conserved Plasmodium protein, unknown function (PBANKA_1425900), Plasmodium berghei

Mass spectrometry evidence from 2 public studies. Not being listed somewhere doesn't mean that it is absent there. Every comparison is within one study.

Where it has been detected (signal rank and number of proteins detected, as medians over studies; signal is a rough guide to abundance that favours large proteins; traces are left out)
- schizonts  #92 of 1800 (1 study)

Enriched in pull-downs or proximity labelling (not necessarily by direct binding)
- mCherry-PP1c pull-down vs wild-type control pull-down, in anti-RFP pull-downs from Plasmodium berghei ANKA gametocytes: 3.1× (n=5)
- mCherry-PP1c pull-down vs wild-type control pull-down, in anti-RFP pull-downs from Plasmodium berghei ANKA schizonts: 4.8× (n=5)